proA (Gamma-glutamyl phosphate reductase), Zymomonas mobilis

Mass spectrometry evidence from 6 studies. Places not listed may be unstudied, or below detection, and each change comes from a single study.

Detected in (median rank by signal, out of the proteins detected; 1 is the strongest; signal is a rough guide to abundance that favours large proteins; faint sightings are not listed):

* cultured cells [no. 360 of 1500 (6 studies, 230 to 490)]

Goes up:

* cellobiose-adapted growth vs glucose growth, in extracellular fraction (culture supernatant) of Zymomonas mobilis ZM4 expressing Caulobacter crescentus glycosyl hydrolase GH3: 1.7x (n=3)
* sucrose-adapted growth vs glucose growth, in extracellular fraction (culture supernatant) of Zymomonas mobilis ZM4 expressing Caulobacter crescentus glycosyl hydrolase GH3: 1.5x (n=3)
* aerobic vs anaerobic growth, rich medium, stationary phase, in Zymomonas mobilis ZM4 cells grown in rich medium with glucose: 1.5x (n=3)
* 0.15 M isobutanol vs untreated minimal medium, in Zymomonas mobilis ZM4 cultures grown anaerobically: 1.8x (n=4)